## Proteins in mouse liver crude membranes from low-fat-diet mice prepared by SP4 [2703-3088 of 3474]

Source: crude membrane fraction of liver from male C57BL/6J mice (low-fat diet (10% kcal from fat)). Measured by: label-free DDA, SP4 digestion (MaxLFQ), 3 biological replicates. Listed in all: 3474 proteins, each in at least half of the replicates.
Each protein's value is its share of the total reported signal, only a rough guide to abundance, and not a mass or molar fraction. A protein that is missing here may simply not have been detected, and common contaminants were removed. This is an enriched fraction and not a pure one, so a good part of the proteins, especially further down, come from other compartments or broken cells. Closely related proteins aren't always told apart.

rank,symbol,protein,share (ppm),found_in
2703,Glb1,Beta-galactosidase,13,3/3
2704,Chil3,Chitinase-like protein 3,13,3/3
2705,Trim25,E3 ubiquitin/ISG15 ligase TRIM25,13,3/3
2706,Lsm4,U6 snRNA-associated Sm-like protein LSm4,13,3/3
2707,Ormdl3,ORM1-like protein 3,13,3/3
2708,Stx5,Syntaxin-5,13,3/3
2709,Hexa,Beta-hexosaminidase subunit alpha,13,3/3
2710,Dmac1,Distal membrane-arm assembly complex protein 1,13,2/3
2711,Cdc42bpb,Serine/threonine-protein kinase MRCK beta,13,3/3
2712,Rcc1,Regulator of chromosome condensation,13,3/3
2713,F9,Coagulation factor IX,13,3/3
2714,Fam98a,Protein FAM98A,13,3/3
2715,Pmvk,Phosphomevalonate kinase,13,3/3
2716,Tsnax,Translin-associated protein X,13,3/3
2717,Unc45a,Protein unc-45 homolog A,13,2/3
2718,Idnk,Probable gluconokinase,13,3/3
2719,Nln,"Neurolysin, mitochondrial",13,3/3
2720,Pfdn6,Prefoldin subunit 6,13,3/3
2721,Stx7,Syntaxin-7,13,3/3
2722,Etnk2,Ethanolamine kinase 2,13,3/3
2723,Spag9,C-Jun-amino-terminal kinase-interacting protein 4,13,3/3
2724,Gde1,Glycerophosphodiester phosphodiesterase 1,13,2/3
2725,Ank1,Ankyrin-1,13,3/3
2726,Naa35,"N-alpha-acetyltransferase 35, NatC auxiliary subunit",13,3/3
2727,Rnps1,RNA-binding protein with serine-rich domain 1,13,3/3
2728,Pdk1,"[Pyruvate dehydrogenase (acetyl-transferring)] kinase isozyme 1, mitochondrial",13,3/3
2729,Fam210b,"Protein FAM210B, mitochondrial",13,3/3
2730,Lsm2,U6 snRNA-associated Sm-like protein LSm2,13,3/3
2731,Mecp2,Methyl-CpG-binding protein 2,13,3/3
2732,Nudcd2,NudC domain-containing protein 2,13,3/3
2733,Dmd,Dystrophin,13,3/3
2734,Akt1s1,Proline-rich AKT1 substrate 1,13,3/3
2735,Csrp3,Cysteine and glycine-rich protein 3,13,3/3
2736,Myadm,Myeloid-associated differentiation marker,13,3/3
2737,Rsl1d1,Ribosomal L1 domain-containing protein 1,13,3/3
2738,Marcksl1,MARCKS-related protein,13,3/3
2739,Cox16,"Cytochrome c oxidase assembly protein COX16 homolog, mitochondrial",13,3/3
2740,Abcf3,ATP-binding cassette sub-family F member 3,13,3/3
2741,Dusp23,Dual specificity protein phosphatase 23,13,3/3
2742,Hnrnpul1,Heterogeneous nuclear ribonucleoprotein U-like protein 1,13,3/3
2743,Pgap1,GPI inositol-deacylase,13,3/3
2744,Tapbpl,Tapasin-related protein,13,3/3
2745,Commd3,COMM domain-containing protein 3,13,3/3
2746,Snx1,Sorting nexin-1,12,3/3
2747,Ifi30,Gamma-interferon-inducible lysosomal thiol reductase,12,3/3
2748,Prxl2b,Prostamide/prostaglandin F synthase,12,3/3
2749,Osbpl8,Oxysterol-binding protein-related protein 8,12,3/3
2750,Ckap4,Cytoskeleton-associated protein 4,12,3/3
2751,Mapk3,Mitogen-activated protein kinase 3,12,3/3
2752,Fscn1,Fascin,12,3/3
2753,Nudt4,Diphosphoinositol polyphosphate phosphohydrolase 2,12,3/3
2754,Slc1a2,Excitatory amino acid transporter 2,12,3/3
2755,Nup210,Nuclear pore membrane glycoprotein 210,12,3/3
2756,Tnnc2,"Troponin C, skeletal muscle",12,2/3
2757,Ccny,Cyclin-Y,12,3/3
2758,Cul5,Cullin-5,12,3/3
2759,Vps45,Vacuolar protein sorting-associated protein 45,12,3/3
2760,Tsg101,Tumor susceptibility gene 101 protein,12,3/3
2761,Isca2,"Iron-sulfur cluster assembly 2 homolog, mitochondrial",12,3/3
2762,Slmap,Sarcolemmal membrane-associated protein,12,3/3
2763,Pld3,5'-3' exonuclease PLD3,12,3/3
2764,Scrib,Protein scribble homolog,12,3/3
2765,Dnajc25,DnaJ homolog subfamily C member 25,12,3/3
2766,Pfdn5,Prefoldin subunit 5,12,3/3
2767,Pfdn1,Prefoldin subunit 1,12,3/3
2768,Rapgef4,Rap guanine nucleotide exchange factor 4,12,3/3
2769,Efr3a,Protein EFR3 homolog A,12,3/3
2770,Hdac1,Histone deacetylase 1,12,3/3
2771,Igbp1,Immunoglobulin-binding protein 1,12,3/3
2772,Chkb,Choline/ethanolamine kinase,12,3/3
2773,Mrps25,Small ribosomal subunit protein mS25,12,3/3
2774,Gstm5,Glutathione S-transferase Mu 5,12,3/3
2775,Czib,CXXC motif containing zinc binding protein,12,3/3
2776,Emc4,ER membrane protein complex subunit 4,12,3/3
2777,Abhd2,Monoacylglycerol lipase ABHD2,12,3/3
2778,Tbcb,Tubulin-folding cofactor B,12,3/3
2779,Sh3bgrl2,SH3 domain-binding glutamic acid-rich-like protein 2,12,3/3
2780,Chmp3,Charged multivesicular body protein 3,12,3/3
2781,Prkab1,5'-AMP-activated protein kinase subunit beta-1,12,3/3
2782,Myl2,"Myosin regulatory light chain 2, ventricular/cardiac muscle isoform",12,2/3
2783,Itm2b,Integral membrane protein 2B,12,3/3
2784,Bag6,Large proline-rich protein BAG6,12,3/3
2785,Ccdc124,Coiled-coil domain-containing protein 124,12,3/3
2786,Chmp5,Charged multivesicular body protein 5,12,2/3
2787,Mta2,Metastasis-associated protein MTA2,12,3/3
2788,Luc7l3,Luc7-like protein 3,12,3/3
2789,Rabggta,Geranylgeranyl transferase type-2 subunit alpha,12,3/3
2790,Ago2,Protein argonaute-2,12,3/3
2791,Stx2,Syntaxin-2,12,3/3
2792,Tial1,Nucleolysin TIAR,12,3/3
2793,Ugt1a2,UDP-glucuronosyltransferase 1-2,12,3/3
2794,Abca8b,ABC-type organic anion transporter ABCA8B,12,3/3
2795,Nsun2,RNA cytosine C(5)-methyltransferase NSUN2,12,3/3
2796,Actl6a,Actin-like protein 6A,12,3/3
2797,Mdp1,Magnesium-dependent phosphatase 1,12,3/3
2798,Amdhd2,N-acetylglucosamine-6-phosphate deacetylase,12,3/3
2799,Pgpep1,Pyroglutamyl-peptidase 1,12,3/3
2800,Rragc,Ras-related GTP-binding protein C,12,3/3
2801,Insr,Insulin receptor,12,3/3
2802,Vps26c,Vacuolar protein sorting-associated protein 26C,12,3/3
2803,Prkag1,5'-AMP-activated protein kinase subunit gamma-1,12,3/3
2804,Snx4,Sorting nexin-4,12,3/3
2805,Son,Protein SON,12,3/3
2806,Stk24,Serine/threonine-protein kinase 24,12,3/3
2807,Ppp2r5a,Serine/threonine-protein phosphatase 2A 56 kDa regulatory subunit alpha isoform,12,3/3
2808,Sae1,SUMO-activating enzyme subunit 1,12,3/3
2809,Acyp1,Acylphosphatase-1,12,3/3
2810,Commd2,COMM domain-containing protein 2,12,3/3
2811,Herc4,Probable E3 ubiquitin-protein ligase HERC4,12,3/3
2812,Bola2,BolA-like protein 2,12,3/3
2813,Rai14,Ankycorbin,12,3/3
2814,Ik,Protein Red,12,3/3
2815,Atg7,Ubiquitin-like modifier-activating enzyme ATG7,12,3/3
2816,Acbd3,Golgi resident protein GCP60,12,3/3
2817,Wdr77,Methylosome protein WDR77,12,3/3
2818,Efhd2,EF-hand domain-containing protein D2,12,3/3
2819,Uqcc3,Ubiquinol-cytochrome-c reductase complex assembly factor 3,11,2/3
2820,Pspc1,Paraspeckle component 1,11,3/3
2821,Tmlhe,"Trimethyllysine dioxygenase, mitochondrial",11,3/3
2822,S100a9,Protein S100-A9,11,3/3
2823,Inpp1,Inositol polyphosphate 1-phosphatase,11,3/3
2824,Sgpp1,Sphingosine-1-phosphate phosphatase 1,11,3/3
2825,Ranbp10,Ran-binding protein 10,11,3/3
2826,Cela2a,Chymotrypsin-like elastase family member 2A,11,2/3
2827,Rint1,RAD50-interacting protein 1,11,3/3
2828,Pfdn2,Prefoldin subunit 2,11,3/3
2829,Wrnip1,ATPase WRNIP1,11,3/3
2830,Ptpn6,Tyrosine-protein phosphatase non-receptor type 6,11,3/3
2831,Fndc3a,Fibronectin type-III domain-containing protein 3A,11,3/3
2832,Ccdc22,Coiled-coil domain-containing protein 22,11,3/3
2833,Hint3,Adenosine 5'-monophosphoramidase HINT3,11,3/3
2834,Vps13c,Intermembrane lipid transfer protein VPS13C,11,3/3
2835,Marcks,Myristoylated alanine-rich C-kinase substrate,11,3/3
2836,Ighv3-6,Ig heavy chain V region 3-6,11,3/3
2837,Tmem106b,Transmembrane protein 106B,11,3/3
2838,Vamp7,Vesicle-associated membrane protein 7,11,3/3
2839,Snap47,Synaptosomal-associated protein 47,11,3/3
2840,Cyp4a12b,Cytochrome P450 4A12B,11,3/3
2841,Sgk2,Serine/threonine-protein kinase Sgk2,11,3/3
2842,Macf1,"Microtubule-actin cross-linking factor 1, isoforms 1/2/3/4",11,2/3
2843,Esyt1,Extended synaptotagmin-1,11,3/3
2844,Ube2v2,Ubiquitin-conjugating enzyme E2 variant 2,11,3/3
2845,Emd,Emerin,11,3/3
2846,Ankfy1,Rabankyrin-5,11,3/3
2847,Fmo4,Dimethylaniline monooxygenase [N-oxide-forming] 4,11,3/3
2848,Pttg1ip,Pituitary tumor-transforming gene 1 protein-interacting protein,11,3/3
2849,Rprd1b,Regulation of nuclear pre-mRNA domain-containing protein 1B,11,3/3
2850,Gbp6,Guanylate-binding protein 6,11,3/3
2851,Nptn,Neuroplastin,11,3/3
2852,Man2b2,Epididymis-specific alpha-mannosidase,11,3/3
2853,Atpaf2,ATP synthase mitochondrial F1 complex assembly factor 2,11,2/3
2854,Plbd2,Putative phospholipase B-like 2,11,3/3
2855,Ppm1f,Protein phosphatase 1F,11,3/3
2856,Septin8,Septin-8,11,3/3
2857,Spta1,"Spectrin alpha chain, erythrocytic 1",11,3/3
2858,Capn1,Calpain-1 catalytic subunit,11,2/3
2859,Afdn,Afadin,11,3/3
2860,Cul3,Cullin-3,11,3/3
2861,Sumo3,Small ubiquitin-related modifier 3,11,3/3
2862,Elp1,Elongator complex protein 1,11,2/3
2863,Nnmt,Nicotinamide N-methyltransferase,11,3/3
2864,Ptp4a2,Protein tyrosine phosphatase type IVA 2,11,3/3
2865,Znf207,BUB3-interacting and GLEBS motif-containing protein ZNF207,11,3/3
2866,Grb2,Growth factor receptor-bound protein 2,11,3/3
2867,Wdtc1,WD and tetratricopeptide repeats protein 1,11,3/3
2868,Phkg2,"Phosphorylase b kinase gamma catalytic chain, liver/testis isoform",11,3/3
2869,Vps25,Vacuolar protein-sorting-associated protein 25,11,3/3
2870,Spg7,Mitochondrial inner membrane m-AAA protease component paraplegin,11,3/3
2871,Nrdc,Nardilysin,11,3/3
2872,Setd3,Actin-histidine N-methyltransferase,11,3/3
2873,Usp7,Ubiquitin carboxyl-terminal hydrolase 7,11,3/3
2874,Rdh14,Retinol dehydrogenase 14,11,3/3
2875,Zpr1,Zinc finger protein ZPR1,11,3/3
2876,Ivns1abp,Influenza virus NS1A-binding protein homolog,11,3/3
2877,Parp1,Poly [ADP-ribose] polymerase 1,11,3/3
2878,Hmgb3,High mobility group protein B3,11,3/3
2879,Mfn1,Mitofusin-1,11,3/3
2880,Cds2,Phosphatidate cytidylyltransferase 2,11,3/3
2881,Tmem38b,Trimeric intracellular cation channel type B,10,3/3
2882,St3gal1,"CMP-N-acetylneuraminate-beta-galactosamide-alpha-2,3-sialyltransferase 1",10,3/3
2883,Pea15,Astrocytic phosphoprotein PEA-15,10,3/3
2884,Adprs,ADP-ribosylhydrolase ARH3,10,3/3
2885,Ncstn,Nicastrin,10,3/3
2886,Fadd,FAS-associated death domain protein,10,3/3
2887,Tubb6,Tubulin beta-6 chain,10,3/3
2888,Casp6,Caspase-6,10,3/3
2889,Ppp6r3,Serine/threonine-protein phosphatase 6 regulatory subunit 3,10,2/3
2890,Gabarapl1,Gamma-aminobutyric acid receptor-associated protein-like 1,10,3/3
2891,Kctd12,BTB/POZ domain-containing protein KCTD12,10,3/3
2892,Gltpd2,Glycolipid transfer protein domain-containing protein 2,10,3/3
2893,Pds5b,Sister chromatid cohesion protein PDS5 homolog B,10,3/3
2894,Bcam,Basal cell adhesion molecule,10,3/3
2895,Fbxo3,F-box only protein 3,10,3/3
2896,Prpf31,U4/U6 small nuclear ribonucleoprotein Prp31,10,3/3
2897,Msrb1,Methionine-R-sulfoxide reductase B1,10,3/3
2898,Serinc1,Serine incorporator 1,10,3/3
2899,Lsm12,Protein LSM12,10,3/3
2900,Mospd2,Motile sperm domain-containing protein 2,10,3/3
2901,Lancl1,Glutathione S-transferase LANCL1,10,3/3
2902,Sf3b6,Splicing factor 3B subunit 6,10,3/3
2903,Tjp3,Tight junction protein ZO-3,10,3/3
2904,Erc1,ELKS/Rab6-interacting/CAST family member 1,10,3/3
2905,Os9,Protein OS-9,10,3/3
2906,Pnkd,Probable thioesterase PNKD,10,3/3
2907,Glg1,Golgi apparatus protein 1,10,3/3
2908,Prpf6,Pre-mRNA-processing factor 6,10,3/3
2909,Lrrfip1,Leucine-rich repeat flightless-interacting protein 1,10,3/3
2910,Snx9,Sorting nexin-9,10,3/3
2911,Wdr26,WD repeat-containing protein 26,10,3/3
2912,Numa1,Nuclear mitotic apparatus protein 1,10,3/3
2913,Capg,Macrophage-capping protein,10,2/3
2914,Sh3glb2,Endophilin-B2,10,3/3
2915,Tiprl,TIP41-like protein,10,3/3
2916,Fkbp15,FK506-binding protein 15,10,3/3
2917,Mapkapk2,MAP kinase-activated protein kinase 2,10,3/3
2918,Arih1,E3 ubiquitin-protein ligase ARIH1,10,3/3
2919,Dnajc7,DnaJ homolog subfamily C member 7,10,3/3
2920,Abhd12,Lysophosphatidylserine lipase ABHD12,10,3/3
2921,Lgalsl,Galectin-related protein,10,3/3
2922,Nek7,Serine/threonine-protein kinase Nek7,10,3/3
2923,Sult1c2,Sulfotransferase 1C2,10,3/3
2924,Uap1l1,UDP-N-acetylhexosamine pyrophosphorylase-like protein 1,10,3/3
2925,Alg2,"Alpha-1,3/1,6-mannosyltransferase ALG2",9.9,2/3
2926,Actn2,Alpha-actinin-2,9.9,3/3
2927,Hbb-b2,Hemoglobin subunit beta-2,9.9,2/3
2928,Glyr1,Cytokine-like nuclear factor N-PAC,9.9,3/3
2929,Nmral1,NmrA-like family domain-containing protein 1,9.9,2/3
2930,Bdh2,Dehydrogenase/reductase SDR family member 6,9.9,3/3
2931,Ca8,Carbonic anhydrase-related protein,9.9,3/3
2932,Stx8,Syntaxin-8,9.8,3/3
2933,Atg5,Autophagy protein 5,9.8,3/3
2934,Zyx,Zyxin,9.8,3/3
2935,Ppat,Amidophosphoribosyltransferase,9.8,3/3
2936,Cand2,Cullin-associated NEDD8-dissociated protein 2,9.8,2/3
2937,Cpn1,Carboxypeptidase N catalytic chain,9.8,3/3
2938,Tymp,Thymidine phosphorylase,9.7,3/3
2939,Timm10b,Mitochondrial import inner membrane translocase subunit Tim10 B,9.7,3/3
2940,Abhd16a,Phosphatidylserine lipase ABHD16A,9.7,3/3
2941,Mtus1,Microtubule-associated tumor suppressor 1 homolog,9.7,3/3
2942,Cmah,Cytidine monophosphate-N-acetylneuraminic acid hydroxylase,9.7,3/3
2943,Msrb2,"Methionine-R-sulfoxide reductase B2, mitochondrial",9.7,2/3
2944,Alg9,"Alpha-1,2-mannosyltransferase ALG9",9.6,3/3
2945,Arhgap1,Rho GTPase-activating protein 1,9.6,3/3
2946,Mtif2,"Translation initiation factor IF-2, mitochondrial",9.5,3/3
2947,Eng,Endoglin,9.5,3/3
2948,Bloc1s3,Biogenesis of lysosome-related organelles complex 1 subunit 3,9.5,3/3
2949,Hectd1,E3 ubiquitin-protein ligase HECTD1,9.4,3/3
2950,Galk2,N-acetylgalactosamine kinase,9.4,3/3
2951,Rbm17,Splicing factor 45,9.4,3/3
2952,Ppp1r21,Protein phosphatase 1 regulatory subunit 21,9.4,3/3
2953,Rex1bd,Required for excision 1-B domain-containing protein,9.4,3/3
2954,Slc25a32,Solute carrier family 25 member 32,9.4,3/3
2955,Prmt1,Protein arginine N-methyltransferase 1,9.3,3/3
2956,Kif27,Kinesin-like protein KIF27,9.3,3/3
2957,Golga2,Golgin subfamily A member 2,9.3,3/3
2958,Tigar,"Fructose-2,6-bisphosphatase TIGAR",9.3,2/3
2959,Cpsf6,Cleavage and polyadenylation specificity factor subunit 6,9.3,3/3
2960,Mmab,Corrinoid adenosyltransferase MMAB,9.3,2/3
2961,Seh1l,Nucleoporin SEH1,9.2,3/3
2962,Ktn1,Kinectin,9.2,3/3
2963,Nid2,Nidogen-2,9.2,2/3
2964,Trip12,E3 ubiquitin-protein ligase TRIP12,9.2,3/3
2965,Ccar1,Cell division cycle and apoptosis regulator protein 1,9.1,3/3
2966,Rfk,Riboflavin kinase,9.1,2/3
2967,Lsm5,U6 snRNA-associated Sm-like protein LSm5,9.1,3/3
2968,Nudcd1,NudC domain-containing protein 1,9,3/3
2969,Ogfr,Opioid growth factor receptor,8.9,3/3
2970,Eif2b1,Translation initiation factor eIF2B subunit alpha,8.9,3/3
2971,Bsdc1,BSD domain-containing protein 1,8.9,3/3
2972,Cdh1,Cadherin-1,8.9,3/3
2973,Faf1,FAS-associated factor 1,8.9,3/3
2974,Colgalt1,Procollagen galactosyltransferase 1,8.9,3/3
2975,Pin1,Peptidyl-prolyl cis-trans isomerase NIMA-interacting 1,8.9,3/3
2976,Esyt2,Extended synaptotagmin-2,8.9,3/3
2977,Pisd,"Phosphatidylserine decarboxylase proenzyme, mitochondrial",8.9,3/3
2978,Fetub,Fetuin-B,8.9,2/3
2979,Cad,Multifunctional protein CAD,8.9,3/3
2980,Fam114a2,Protein FAM114A2,8.9,3/3
2981,Exosc1,Exosome complex component CSL4,8.8,3/3
2982,Bax,Apoptosis regulator BAX,8.8,3/3
2983,Mapre3,Microtubule-associated protein RP/EB family member 3,8.8,3/3
2984,Snap29,Synaptosomal-associated protein 29,8.8,3/3
2985,Rab3gap2,Rab3 GTPase-activating protein non-catalytic subunit,8.8,2/3
2986,Ipo5,Importin-5,8.8,3/3
2987,Carm1,Histone-arginine methyltransferase CARM1,8.8,3/3
2988,Igkv2-112,Immunoglobulin kappa variable 2-112,8.8,3/3
2989,Dnajb1,DnaJ homolog subfamily B member 1,8.7,3/3
2990,Golga7,Golgin subfamily A member 7,8.7,2/3
2991,Itgav,Integrin alpha-V,8.7,3/3
2992,Nudt16,U8 snoRNA-decapping enzyme,8.6,3/3
2993,Pemt,Phosphatidylethanolamine N-methyltransferase,8.6,3/3
2994,Stxbp2,Syntaxin-binding protein 2,8.5,3/3
2995,Bcs1l,Mitochondrial chaperone BCS1,8.5,2/3
2996,Ppp4r3a,Serine/threonine-protein phosphatase 4 regulatory subunit 3A,8.5,2/3
2997,Cox6a2,"Cytochrome c oxidase subunit 6A2, mitochondrial",8.5,2/3
2998,Top2b,DNA topoisomerase 2-beta,8.5,3/3
2999,Tmem245,Transmembrane protein 245,8.5,3/3
3000,Letmd1,LETM1 domain-containing protein 1,8.5,3/3
3001,Fitm2,Acyl-coenzyme A diphosphatase FITM2,8.5,2/3
3002,Fads6,Fatty acid desaturase 6,8.5,3/3
3003,Zc3hav1,Zinc finger CCCH-type antiviral protein 1,8.4,3/3
3004,Nhlrc2,NHL repeat-containing protein 2,8.4,3/3
3005,Hnrnpll,Heterogeneous nuclear ribonucleoprotein L-like,8.4,3/3
3006,Stk16,Serine/threonine-protein kinase 16,8.4,3/3
3007,Trnt1,"CCA tRNA nucleotidyltransferase 1, mitochondrial",8.4,3/3
3008,Tex2,Testis-expressed protein 2,8.4,3/3
3009,Xpo7,Exportin-7,8.4,3/3
3010,Slc39a11,Zinc transporter ZIP11,8.4,3/3
3011,Uba2,SUMO-activating enzyme subunit 2,8.4,3/3
3012,Hook2,Protein Hook homolog 2,8.4,3/3
3013,Gnaq,Guanine nucleotide-binding protein G(q) subunit alpha,8.3,3/3
3014,Commd7,COMM domain-containing protein 7,8.3,2/3
3015,Fhl1,Four and a half LIM domains protein 1,8.3,2/3
3016,Itpr2,"Inositol 1,4,5-trisphosphate-gated calcium channel ITPR2",8.2,3/3
3017,F12,Coagulation factor XII,8.2,3/3
3018,Crkl,Crk-like protein,8.2,3/3
3019,Slk,STE20-like serine/threonine-protein kinase,8.2,3/3
3020,Rragb,Ras-related GTP-binding protein B,8.2,3/3
3021,Sntb2,Beta-2-syntrophin,8.2,3/3
3022,Commd6,COMM domain-containing protein 6,8.1,3/3
3023,Rps6ka3,Ribosomal protein S6 kinase alpha-3,8.1,3/3
3024,Abhd15,Protein ABHD15,8.1,3/3
3025,Gopc,Golgi-associated PDZ and coiled-coil motif-containing protein,8.1,3/3
3026,Lsm6,U6 snRNA-associated Sm-like protein LSm6,8,3/3
3027,Usp30,Ubiquitin carboxyl-terminal hydrolase 30,8,3/3
3028,Sppl2a,Signal peptide peptidase-like 2A,8,3/3
3029,Nup93,Nuclear pore complex protein Nup93,8,3/3
3030,Tor1a,Torsin-1A,7.9,3/3
3031,Dctn4,Dynactin subunit 4,7.9,2/3
3032,Tuba3a,Tubulin alpha-3 chain,7.9,3/3
3033,Arfgap1,ADP-ribosylation factor GTPase-activating protein 1,7.9,3/3
3034,Washc2,WASH complex subunit 2,7.8,3/3
3035,Usp4,Ubiquitin carboxyl-terminal hydrolase 4,7.8,3/3
3036,Tspan9,Tetraspanin-9,7.8,2/3
3037,Enpp4,Bis(5'-adenosyl)-triphosphatase enpp4,7.8,3/3
3038,Psmd10,26S proteasome non-ATPase regulatory subunit 10,7.8,3/3
3039,Xrcc5,X-ray repair cross-complementing protein 5,7.7,3/3
3040,Bud31,Protein BUD31 homolog,7.7,3/3
3041,Srsf4,Serine/arginine-rich splicing factor 4,7.7,3/3
3042,Rab35,Ras-related protein Rab-35,7.7,3/3
3043,Mapk14,Mitogen-activated protein kinase 14,7.7,3/3
3044,Glmp,Glycosylated lysosomal membrane protein,7.7,2/3
3045,Svil,Supervillin,7.7,3/3
3046,Ccar2,Cell cycle and apoptosis regulator protein 2,7.7,3/3
3047,Ptdss1,Phosphatidylserine synthase 1,7.6,2/3
3048,Irf3,Interferon regulatory factor 3,7.6,2/3
3049,Farp1,"FERM, ARHGEF and pleckstrin domain-containing protein 1",7.6,3/3
3050,Polr2e,"DNA-directed RNA polymerases I, II, and III subunit RPABC1",7.6,3/3
3051,Dhx29,ATP-dependent RNA helicase DHX29,7.6,3/3
3052,Yes1,Tyrosine-protein kinase Yes,7.6,3/3
3053,Hdac2,Histone deacetylase 2,7.6,3/3
3054,Nhlrc3,NHL repeat-containing protein 3,7.5,3/3
3055,Phlda1,Pleckstrin homology-like domain family A member 1,7.5,3/3
3056,Cdc5l,Cell division cycle 5-like protein,7.5,3/3
3057,Ubtf,Nucleolar transcription factor 1,7.5,3/3
3058,Rmnd1,Required for meiotic nuclear division protein 1 homolog,7.5,3/3
3059,Tor2a,Torsin-2A,7.5,3/3
3060,Manba,Beta-mannosidase,7.4,3/3
3061,Spart,Spartin,7.4,3/3
3062,Babam2,BRISC and BRCA1-A complex member 2,7.4,3/3
3063,Parp12,Protein mono-ADP-ribosyltransferase PARP12,7.4,3/3
3064,Golga5,Golgin subfamily A member 5,7.3,3/3
3065,Yif1b,Protein YIF1B,7.3,2/3
3066,Lpin1,Phosphatidate phosphatase LPIN1,7.3,3/3
3067,Rpe,Ribulose-phosphate 3-epimerase,7.3,2/3
3068,Kpna1,Importin subunit alpha-5,7.3,3/3
3069,Ppp6r1,Serine/threonine-protein phosphatase 6 regulatory subunit 1,7.3,3/3
3070,Khdrbs3,"KH domain-containing, RNA-binding, signal transduction-associated protein 3",7.3,3/3
3071,Dnase2,Deoxyribonuclease-2-alpha,7.3,3/3
3072,Mybpc2,"Myosin-binding protein C, fast-type",7.3,2/3
3073,Scyl2,SCY1-like protein 2,7.3,3/3
3074,Pigs,GPI-anchor transamidase component PIGS,7.3,3/3
3075,Hbs1l,HBS1-like protein,7.3,3/3
3076,Dhodh,"Dihydroorotate dehydrogenase (quinone), mitochondrial",7.3,3/3
3077,Ddah2,Putative hydrolase DDAH2,7.2,3/3
3078,Nisch,Nischarin,7.2,3/3
3079,Arxes1,Adipocyte-related X-chromosome expressed sequence 1,7.2,3/3
3080,Mob1b,MOB kinase activator 1B,7.2,3/3
3081,Agfg2,Arf-GAP domain and FG repeat-containing protein 2,7.2,3/3
3082,Trmt10c,tRNA methyltransferase 10 homolog C,7.2,3/3
3083,Dhrsx,Polyprenol dehydrogenase,7.2,3/3
3084,Cwc15,Spliceosome-associated protein CWC15 homolog,7.2,2/3
3085,Gpcpd1,Glycerophosphocholine phosphodiesterase GPCPD1,7.2,3/3
3086,Hdgfl2,Hepatoma-derived growth factor-related protein 2,7.2,3/3
3087,Zzef1,Zinc finger ZZ-type and EF-hand domain-containing protein 1,7.2,3/3
3088,Etfrf1,Electron transfer flavoprotein regulatory factor 1,7.2,3/3